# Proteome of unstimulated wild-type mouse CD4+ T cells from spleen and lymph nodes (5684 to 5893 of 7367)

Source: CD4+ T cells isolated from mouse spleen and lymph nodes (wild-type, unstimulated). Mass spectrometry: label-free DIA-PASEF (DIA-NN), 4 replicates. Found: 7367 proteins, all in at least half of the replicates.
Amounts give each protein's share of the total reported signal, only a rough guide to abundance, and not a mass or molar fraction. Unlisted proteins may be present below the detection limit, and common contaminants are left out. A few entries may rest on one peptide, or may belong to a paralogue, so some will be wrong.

| Symbol | Accession | Description | Amount (ppm) |
| --- | --- | --- | --- |
| Pi4kb | Q8BKC8 | Phosphatidylinositol 4-kinase beta | 16 |
| Cd86 | P42082 | T-lymphocyte activation antigen CD86 | 16 |
| Nrbf2 | Q8VCQ3 | Nuclear receptor-binding factor 2 | 16 |
| Tbc1d8b | A3KGB4 | TBC1 domain family member 8B | 16 |
| Akr1c18 | Q8K023 | Aldo-keto reductase family 1 member C18 | 16 |
| Zhx3 | Q8C0Q2 | Zinc fingers and homeoboxes protein 3 | 16 |
| Tmem30a | Q8VEK0 | Cell cycle control protein 50A | 16 |
| Jak3 | Q62137 | Tyrosine-protein kinase JAK3 | 16 |
| Selenow | P63300 | Selenoprotein W | 16 |
| Xdh | Q00519 | Xanthine dehydrogenase/oxidase | 16 |
| Pigo | Q9JJI6 | GPI ethanolamine phosphate transferase 3, catalytic subunit | 16 |
| Ptrh2 | Q8R2Y8 | Peptidyl-tRNA hydrolase 2, mitochondrial | 16 |
| Znf263 | Q8CF60 | Zinc finger protein 263 | 16 |
| Kif1b | Q60575 | Kinesin-like protein KIF1B | 16 |
| Rictor | Q6QI06 | Rapamycin-insensitive companion of mTOR | 16 |
| Srfbp1 | Q9CZ91 | Serum response factor-binding protein 1 | 16 |
| Ntmt1 | Q8R2U4 | N-terminal Xaa-Pro-Lys N-methyltransferase 1 | 16 |
| Tbpl1 | P62340 | TATA box-binding protein-like 1 | 16 |
| Hook2 | Q7TMK6 | Protein Hook homolog 2 | 16 |
| Ovca2 | Q9D7E3 | Esterase OVCA2 | 16 |
| Slc27a3 | O88561 | Long-chain fatty acid transport protein 3 | 16 |
| Ankrd40 | Q5SUE8 | Ankyrin repeat domain-containing protein 40 | 16 |
| Zrsr2 | Q62377 | U2 small nuclear ribonucleoprotein auxiliary factor 35 kDa subunit-related protein 2 | 16 |
| Dusp11 | Q6NXK5 | RNA/RNP complex-1-interacting phosphatase | 16 |
| Lxn | P70202 | Latexin | 16 |
| Stam | P70297 | Signal transducing adapter molecule 1 | 16 |
| Bcl9l | Q67FY2 | B-cell CLL/lymphoma 9-like protein | 16 |
| Det1 | Q9D0A0 | DET1 homolog | 16 |
| Gnb4 | P29387 | Guanine nucleotide-binding protein subunit beta-4 | 16 |
| Gata1 | P17679 | Erythroid transcription factor | 16 |
| Decr2 | Q9WV68 | Peroxisomal 2,4-dienoyl-CoA reductase [(3E)-enoyl-CoA-producing] | 16 |
| Nlrp9c | Q66X01 | NACHT, LRR and PYD domains-containing protein 9C | 16 |
| Slc4a7 | Q8BTY2 | Sodium bicarbonate cotransporter 3 | 16 |
| Slc49a4 | Q8BFQ6 | Solute carrier family 49 member 4 | 16 |
| Fchsd2 | Q3USJ8 | F-BAR and double SH3 domains protein 2 | 16 |
| Zbtb40 | Q6PCS8 | Zinc finger and BTB domain-containing 40 | 16 |
| Dhrsx | Q8VBZ0 | Polyprenol dehydrogenase | 16 |
| Hp | Q61646 | Haptoglobin | 16 |
| Esco1 | Q69Z69 | N-acetyltransferase ESCO1 | 16 |
| Q5EBG8 | Q5EBG8 | Uncharacterized protein C1orf50 homolog | 16 |
| Slc30a6 | Q8BJM5 | Zinc transporter 6 | 16 |
| Vkorc1l1 | Q6TEK5 | Vitamin K epoxide reductase complex subunit 1-like protein 1 | 16 |
| Fbrs | Q8R089 | Probable fibrosin-1 | 16 |
| Golph3l | Q8R088 | Golgi phosphoprotein 3-like | 16 |
| Eef2k | O08796 | Eukaryotic elongation factor 2 kinase | 16 |
| Erc1 | Q99MI1 | ELKS/Rab6-interacting/CAST family member 1 | 16 |
| Atp13a3 | Q5XF89 | Polyamine-transporting ATPase 13A3 | 16 |
| Bloc1s1 | O55102 | Biogenesis of lysosome-related organelles complex 1 subunit 1 | 16 |
| Asb6 | Q91ZU1 | Ankyrin repeat and SOCS box protein 6 | 16 |
| Bcam | Q9R069 | Basal cell adhesion molecule | 16 |
| Marf1 | Q8BJ34 | Meiosis regulator and mRNA stability factor 1 | 16 |
| Peak1 | Q69Z38 | Inactive tyrosine-protein kinase PEAK1 | 16 |
| Coq8b | Q566J8 | Atypical kinase COQ8B, mitochondrial | 16 |
| Alkbh8 | Q80Y20 | tRNA (carboxymethyluridine(34)-5-O)-methyltransferase ALKBH8 | 16 |
| Tefm | Q5SSK3 | Transcription elongation factor, mitochondrial | 16 |
| Rfxap | Q8VCG9 | Regulatory factor X-associated protein | 16 |
| Cp | Q61147 | Ceruloplasmin | 16 |
| Nsmaf | O35242 | Protein FAN | 16 |
| Msl3 | Q9WVG9 | MSL complex subunit 3 | 16 |
| Dhps | Q3TXU5 | Deoxyhypusine synthase | 16 |
| Taf11 | Q99JX1 | Transcription initiation factor TFIID subunit 11 | 16 |
| Ptgr1 | Q91YR9 | Prostaglandin reductase 1 | 16 |
| Per1 | O35973 | Period circadian protein homolog 1 | 16 |
| Txnl4a | P83877 | Thioredoxin-like protein 4A | 16 |
| Ncoa1 | P70365 | Nuclear receptor coactivator 1 | 16 |
| Ighv6-6 | A0A075B5T3 | Immunoglobulin heavy variable 6-6 | 16 |
| Kbtbd4 | Q8R179 | Kelch repeat and BTB domain-containing protein 4 | 16 |
| Tmem134 | Q8R0J4 | Transmembrane protein 134 | 16 |
| Bet1l | O35153 | BET1-like protein | 16 |
| Wdfy4 | E9Q2M9 | WD repeat- and FYVE domain-containing protein 4 | 16 |
| Zfp809 | G3X9G7 | Zinc finger protein 809 | 16 |
| Znf451 | Q8C0P7 | E3 SUMO-protein ligase ZNF451 | 16 |
| Q8K039 | Q8K039 | Uncharacterized protein KIAA1143 homolog | 16 |
| Ptar1 | A0A494B9V8 | Protein prenyltransferase alpha subunit repeat-containing 1 | 16 |
| Hspa2 | P17156 | Heat shock-related 70 kDa protein 2 | 16 |
| Adrm1 | Q9JKV1 | Proteasomal ubiquitin receptor ADRM1 | 16 |
| Myadm | O35682 | Myeloid-associated differentiation marker | 16 |
| Nek3 | Q9R0A5 | Serine/threonine-protein kinase Nek3 | 16 |
| Pja1 | O55176 | E3 ubiquitin-protein ligase Praja-1 | 16 |
| Bap1 | Q99PU7 | Ubiquitin carboxyl-terminal hydrolase BAP1 | 16 |
| Znf598 | Q80YR4 | E3 ubiquitin-protein ligase ZNF598 | 16 |
| Gpn1 | Q8VCE2 | GPN-loop GTPase 1 | 16 |
| Slfn2 | Q9Z0I6 | Schlafen family member 2 | 16 |
| Esam | Q925F2 | Endothelial cell-selective adhesion molecule | 16 |
| Ppp1r35 | Q9D8C8 | Protein phosphatase 1 regulatory subunit 35 | 16 |
| Eef1akmt2 | Q9D853 | EEF1A lysine methyltransferase 2 | 16 |
| Dhx57 | Q6P5D3 | Putative ATP-dependent RNA helicase DHX57 | 16 |
| Mgat1 | P27808 | Alpha-1,3-mannosyl-glycoprotein 2-beta-N-acetylglucosaminyltransferase | 16 |
| Lpcat2 | Q8BYI6 | Lysophosphatidylcholine acyltransferase 2 | 15 |
| Tmem68 | Q9D850 | DGAT1/2-independent enzyme synthesizing storage lipids | 15 |
| Med13 | Q5SWW4 | Mediator of RNA polymerase II transcription subunit 13 | 15 |
| Taf8 | Q9EQH4 | Transcription initiation factor TFIID subunit 8 | 15 |
| Slain1 | Q68FF7 | SLAIN motif-containing protein 1 | 15 |
| Hdac4 | Q6NZM9 | Histone deacetylase 4 | 15 |
| Ogg1 | O08760 | N-glycosylase/DNA lyase | 15 |
| Mtmr14 | Q8VEL2 | Phosphatidylinositol-3,5-bisphosphate 3-phosphatase MTMR14 | 15 |
| Ccdc90b | Q8C3X2 | Coiled-coil domain-containing protein 90B, mitochondrial | 15 |
| Oas1a | P11928 | 2'-5'-oligoadenylate synthase 1A | 15 |
| Ccdc134 | Q8C7V8 | Coiled-coil domain-containing protein 134 | 15 |
| Pikfyve | Q9Z1T6 | 1-phosphatidylinositol 3-phosphate 5-kinase | 15 |
| Zmat5 | Q9CQR5 | Zinc finger matrin-type protein 5 | 15 |
| Rab19 | P35294 | Ras-related protein Rab-19 | 15 |
| Antxr2 | Q6DFX2 | Anthrax toxin receptor 2 | 15 |
| Yipf6 | Q8BR70 | Protein YIPF6 | 15 |
| Hras | Q61411 | GTPase HRas | 15 |
| Tbc1d4 | Q8BYJ6 | TBC1 domain family member 4 | 15 |
| Tjp2 | Q9Z0U1 | Tight junction protein 2 | 15 |
| Cep55 | Q8BT07 | Centrosomal protein of 55 kDa | 15 |
| Rrad | O88667 | GTP-binding protein RAD | 15 |
| Tmem65 | Q4VAE3 | Transmembrane protein 65 | 15 |
| Tyw3 | Q8BSA9 | tRNA wybutosine-synthesizing protein 3 homolog | 15 |
| Rabac1 | Q9Z0S9 | Prenylated Rab acceptor protein 1 | 15 |
| Ctnnb1 | Q02248 | Catenin beta-1 | 15 |
| Smim20 | D3Z7Q2 | Small integral membrane protein 20 | 15 |
| Mterf2 | Q8BKY8 | Transcription termination factor 2, mitochondrial | 15 |
| Fam193a | Q8CGI1 | Protein FAM193A | 15 |
| Phospho2 | Q9D9M5 | Pyridoxal phosphate phosphatase PHOSPHO2 | 15 |
| Msi2 | Q920Q6 | RNA-binding protein Musashi homolog 2 | 15 |
| Ap5m1 | Q8BJ63 | AP-5 complex subunit mu-1 | 15 |
| Rlim | Q9WTV7 | E3 ubiquitin-protein ligase RLIM | 15 |
| Tnip2 | Q99JG7 | TNFAIP3-interacting protein 2 | 15 |
| Cdyl2 | Q9D5D8 | Chromodomain Y-like protein 2 | 15 |
| Arid3a | Q62431 | AT-rich interactive domain-containing protein 3A | 15 |
| Pip5k1c | O70161 | Phosphatidylinositol 4-phosphate 5-kinase type-1 gamma | 15 |
| Pars2 | Q8CFI5 | Probable proline--tRNA ligase, mitochondrial | 15 |
| Atg2b | Q80XK6 | Autophagy-related protein 2 homolog B | 15 |
| Orc6 | Q9WUJ8 | Origin recognition complex subunit 6 | 15 |
| Pdia5 | Q921X9 | Protein disulfide-isomerase A5 | 15 |
| Map2k5 | Q9WVS7 | Dual specificity mitogen-activated protein kinase kinase 5 | 15 |
| Mrps18c | Q8R2L5 | Small ribosomal subunit protein bS18m | 15 |
| Mterf4 | Q8BVN4 | Transcription termination factor 4, mitochondrial | 15 |
| Rufy3 | Q9D394 | Protein RUFY3 | 15 |
| Farp1 | F8VPU2 | FERM, ARHGEF and pleckstrin domain-containing protein 1 | 15 |
| Pan2 | Q8BGF7 | PAN2-PAN3 deadenylation complex catalytic subunit Pan2 | 15 |
| Zfp26 | P10076 | Zinc finger protein 26 | 15 |
| Akap10 | O88845 | A-kinase anchor protein 10, mitochondrial | 15 |
| Cox15 | Q8BJ03 | Heme A synthase COX15 | 15 |
| Tsc1 | Q9EP53 | Hamartin | 15 |
| Cabin1 | G3X8Q1 | Calcineurin-binding protein 1 | 15 |
| Mgmt | P26187 | Methylated-DNA--protein-cysteine methyltransferase | 15 |
| Kifc5b | E9PUA5 | Kinesin-like protein | 15 |
| Prrc2b | Q7TPM1 | Protein PRRC2B | 15 |
| Prkx | Q922R0 | cAMP-dependent protein kinase catalytic subunit PRKX | 15 |
| Pigu | Q8K358 | GPI-anchor transamidase component PIGU | 15 |
| Abcb1a | P21447 | ATP-dependent translocase ABCB1 | 15 |
| Itga2 | Q62469 | Integrin alpha-2 | 15 |
| Mif4gd | Q3UBZ5 | MIF4G domain-containing protein | 15 |
| Dpysl4 | O35098 | Dihydropyrimidinase-related protein 4 | 15 |
| Trappc10 | Q3TLI0 | Trafficking protein particle complex subunit 10 | 15 |
| Zbtb21 | E9Q3R9 | Zinc finger and BTB domain-containing 21 | 15 |
| Mrc1 | Q61830 | Macrophage mannose receptor 1 | 15 |
| Ttc13 | A0A1L1SSC7 | Tetratricopeptide repeat domain 13 | 15 |
| Tmem70 | Q921N7 | Transmembrane protein 70, mitochondrial | 15 |
| Il6ra | P22272 | Interleukin-6 receptor subunit alpha | 15 |
| Jak2 | Q62120 | Tyrosine-protein kinase JAK2 | 15 |
| Spata13 | Q5DU57 | Spermatogenesis-associated protein 13 | 15 |
| Mrps36 | Q9D6T9 | 28S ribosomal protein S36, mitochondrial | 15 |
| Gtf2h1 | Q9DBA9 | General transcription factor IIH subunit 1 | 15 |
| Ccdc69 | Q3TCJ8 | Coiled-coil domain-containing protein 69 | 15 |
| Ncapd3 | Q6ZQK0 | Condensin-2 complex subunit D3 | 15 |
| Galnt6 | Q8C7U7 | Polypeptide N-acetylgalactosaminyltransferase 6 | 15 |
| Shc2 | Q8BMC3 | SHC-transforming protein 2 | 15 |
| Sco1 | Q5SUC9 | Protein SCO1 homolog, mitochondrial | 15 |
| Dvl2 | Q60838 | Segment polarity protein dishevelled homolog DVL-2 | 15 |
| Prrc1 | Q3UPH1 | Protein PRRC1 | 15 |
| Ptdss2 | Q9Z1X2 | Phosphatidylserine synthase 2 | 15 |
| Cinp | Q9D0V8 | Cyclin-dependent kinase 2-interacting protein | 15 |
| Man1a2 | P39098 | Mannosyl-oligosaccharide 1,2-alpha-mannosidase IB | 15 |
| Adnp2 | Q8CHC8 | Activity-dependent neuroprotector homeobox protein 2 | 15 |
| Hip1r | Q9JKY5 | Huntingtin-interacting protein 1-related protein | 15 |
| Tnfrsf14 | Q80WM9 | Tumor necrosis factor receptor superfamily member 14 | 15 |
| Spata6 | Q3U6K5 | Spermatogenesis-associated protein 6 | 15 |
| Guf1 | Q8C3X4 | Translation factor Guf1, mitochondrial | 15 |
| Timeless | Q9R1X4 | Protein timeless homolog | 15 |
| Dlg3 | P70175 | Disks large homolog 3 | 15 |
| Bola3 | Q8CEI1 | BolA-like protein 3 | 15 |
| Ndc80 | Q9D0F1 | Kinetochore protein NDC80 homolog | 15 |
| Cdc26 | Q99JP4 | Anaphase-promoting complex subunit CDC26 | 15 |
| Ube2s | Q921J4 | Ubiquitin-conjugating enzyme E2 S | 15 |
| Agpat2 | Q8K3K7 | 1-acyl-sn-glycerol-3-phosphate acyltransferase beta | 15 |
| Sacs | Q9JLC8 | Sacsin | 15 |
| Lrrc20 | Q8CI70 | Leucine-rich repeat-containing protein 20 | 15 |
| Ung | A0A0G2JDS8 | Uracil-DNA glycosylase | 15 |
| Supt20h | Q7TT00 | Transcription factor SPT20 homolog | 15 |
| Tm6sf1 | P58749 | Transmembrane 6 superfamily member 1 | 15 |
| Nrxn2 | E9Q7X7 | Neurexin-2 | 15 |
| Lrrc41 | Q8K1C9 | Leucine-rich repeat-containing protein 41 | 15 |
| Sparc | P07214 | SPARC | 15 |
| Hax1 | O35387 | HCLS1-associated protein X-1 | 15 |
| Fdft1 | P53798 | Squalene synthase | 15 |
| Prss34 | Q80UR4 | Mast cell protease-11 | 15 |
| Arfgap3 | Q9D8S3 | ADP-ribosylation factor GTPase-activating protein 3 | 15 |
| Adat2 | Q6P6J0 | tRNA-specific adenosine deaminase 2 | 15 |
| Gprin3 | Q8BWS5 | G protein-regulated inducer of neurite outgrowth 3 | 15 |
| Incenp | Q9WU62 | Inner centromere protein | 15 |
| Tomm22 | Q9CPQ3 | Mitochondrial import receptor subunit TOM22 homolog | 15 |
| Otud1 | Q9CUB6 | OTU domain-containing protein 1 | 15 |
| Zswim4 | Q8C7B8 | Zinc finger SWIM domain-containing protein 4 | 15 |
| Borcs8 | Q9D6Y4 | BLOC-1-related complex subunit 8 | 15 |
| Atad5 | Q4QY64 | ATPase family AAA domain-containing protein 5 | 15 |
| Maip1 | Q8BHE8 | m-AAA protease-interacting protein 1, mitochondrial | 15 |
| Prdm4 | Q80V63 | PR domain zinc finger protein 4 | 15 |
| Ids | Q08890 | Iduronate 2-sulfatase | 15 |
| Rad51 | Q08297 | DNA repair protein RAD51 homolog 1 | 15 |
| Tubgcp4 | Q9D4F8 | Gamma-tubulin complex component 4 | 15 |
| Serpina3k | P07759 | Serine protease inhibitor A3K | 14 |
| Irs2 | P81122 | Insulin receptor substrate 2 | 14 |
| Phyh | O35386 | Phytanoyl-CoA dioxygenase, peroxisomal | 14 |
| Sgcd | P82347 | Delta-sarcoglycan | 14 |
| Plvap | Q91VC4 | Plasmalemma vesicle-associated protein | 14 |